Skeletal muscle glucose energy metabolites in CT26 tumor-bearing versus tumor-free BALB/c mice

BALB/c mice carrying subcutaneous CT26 colon carcinoma, without any drug treatment, were compared with tumor-free mice. Skeletal muscle was collected about three weeks after tumor implantation. A targeted LC-MRM panel measured metabolites of glycolysis, the pentose phosphate pathway, the citric acid cycle and adenine nucleotides.

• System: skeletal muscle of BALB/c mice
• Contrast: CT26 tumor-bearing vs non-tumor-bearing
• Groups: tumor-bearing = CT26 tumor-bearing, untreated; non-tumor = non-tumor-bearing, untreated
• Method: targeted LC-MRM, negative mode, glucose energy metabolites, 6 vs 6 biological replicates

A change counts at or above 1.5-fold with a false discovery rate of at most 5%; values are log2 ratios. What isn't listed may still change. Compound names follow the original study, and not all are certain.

Of 17 compounds tested, none was higher and 1 lower in “tumor-bearing” than in “non-tumor”.

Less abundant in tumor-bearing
AMP: -1.2, q=0.03.

Of the energy metabolites measured, AMP was lower in tumor-bearing muscle, by about 2.2-fold.